**Arabidopsis thaliana VCR, Varicose-related protein**

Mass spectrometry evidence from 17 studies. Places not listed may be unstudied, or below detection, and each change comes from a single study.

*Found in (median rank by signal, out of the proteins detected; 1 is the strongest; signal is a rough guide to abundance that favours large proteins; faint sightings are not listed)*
- shoot [no. 1300 of 4100 (2 studies, 450 to 2100)]
- cell suspension culture [no. 1600 of 4800 (1 study)]
- mature pollen [no. 1500 of 3700 (1 study)]
- cultured cells [no. 2200 of 5100 (2 studies, 1600 to 2700)]
- seedling [no. 3000 of 6000 (6 studies, 1100 to 4400)]
- leaf epidermis [no. 2400 of 3700 (1 study)]
- seed [no. 3600 of 7800 (1 study)]
- whole plant [no. 4100 of 8500 (2 studies, 3300 to 5000)]

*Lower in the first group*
- Arabidopsis thaliana Col-0 plants; carbon starvation vs control with carbon: 2.4× (n=4)
- Arabidopsis thaliana Col-0 plants; nitrogen starvation vs control with nitrogen: 1.5× (n=4)
- Arabidopsis thaliana plants; carbon starvation vs control with carbon, in atg5 knockout: 2.2× (n=4)
- Arabidopsis thaliana plants; carbon starvation vs control with carbon, in atg7 knockout: 2.3× (n=4)
- Arabidopsis thaliana plants; carbon starvation vs control with carbon, in atg8 nine-gene mutant: 2.5× (n=4)

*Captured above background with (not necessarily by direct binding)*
- streptavidin-enriched biotinylated proteins from aerial parts of estradiol-induced transgenic Arabidopsis thaliana plants; MKK1-TurboID pull-down vs TurboID alone: quantified only in MKK1-TurboID (n=3)

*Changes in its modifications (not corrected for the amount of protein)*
- S1139 and/or S1142 phosphorylation (Q9LTT9): Arabidopsis thaliana suspension cell cultures; phosphate vs phosphate-starved: quantified only in phosphate (n=4)
- S1156 phosphorylation (Q9LTT9): Arabidopsis thaliana suspension cell cultures; phosphate vs phosphate-starved: quantified only in phosphate (n=4)
- S812 phosphorylation (Q9LTT9): Arabidopsis thaliana suspension cell cultures; phosphate vs phosphate-starved: 1.9× higher (n=4)
- S812 phosphorylation (Q9LTT9): Arabidopsis thaliana suspension cell cultures; phosphate vs phosphite: 2.8× higher (n=3)
- S815 phosphorylation (Q9LTT9): Arabidopsis thaliana suspension cell cultures; phosphate vs phosphate-starved: 8.2× higher (n=4)
- S815 phosphorylation (Q9LTT9): Arabidopsis thaliana suspension cell cultures; phosphate vs phosphite: 9.6× higher (n=3)
- S876 phosphorylation (Q9LTT9): Arabidopsis thaliana suspension cell cultures; phosphate vs phosphate-starved: 3.4× higher (n=4)
- S876 phosphorylation (Q9LTT9): Arabidopsis thaliana suspension cell cultures; phosphate vs phosphite: 4.3× higher (n=3)
- T1151 phosphorylation (Q9LTT9): Arabidopsis thaliana suspension cell cultures; phosphate vs phosphate-starved: 14× higher (n=4)